**rpl18 (Large ribosomal subunit protein eL18), Oreochromis niloticus**

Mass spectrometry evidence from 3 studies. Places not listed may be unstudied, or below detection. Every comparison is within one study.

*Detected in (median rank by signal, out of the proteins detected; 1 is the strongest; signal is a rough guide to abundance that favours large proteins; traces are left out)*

gill (Oreochromis niloticus with Oreochromis aureus with Myxobolus bejeranoi) | #44 of 2200 (1 study)
gill cyst (Oreochromis niloticus with Oreochromis aureus with Myxobolus bejeranoi) | #63 of 2300 (1 study)
gill (Oreochromis niloticus with Oreochromis aureus) | #73 of 2200 (1 study)
sperm | #650 of 2700 (1 study)
gill | #420 of 730 (1 study)

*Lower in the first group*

32 °C vs 28 °C for 120 days — sperm of adult male Nile tilapia — 2.1-fold (n=6)